# Triosephosphate isomerase (TPI1), Cavia porcellus

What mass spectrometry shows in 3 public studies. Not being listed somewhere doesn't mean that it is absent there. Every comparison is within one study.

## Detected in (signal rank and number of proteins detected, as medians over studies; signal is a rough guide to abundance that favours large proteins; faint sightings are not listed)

- cochlea | rank 15 of 1300 (1 study)
- retina | rank 34 of 6600 (1 study)
- choroid | rank 170 of 6700 (1 study)
- sclera | rank 180 of 6100 (1 study)

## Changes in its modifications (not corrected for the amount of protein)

- T58 phosphorylation (XP_003463291.1): aortic constriction plus isoproterenol heart failure vs sham control [left ventricle free wall of guinea pig hearts]: 1.6× higher (n=4)